**LOC100815670 (small monomeric GTPase), Glycine max [C6T7H0]**

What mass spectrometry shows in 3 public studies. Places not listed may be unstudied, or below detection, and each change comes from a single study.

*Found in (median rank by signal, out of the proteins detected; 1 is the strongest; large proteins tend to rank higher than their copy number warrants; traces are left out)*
seed — #870 of 3500 (1 study)
alternative protein food — #1300 of 4300 (1 study)
root — #1700 of 5500 (1 study)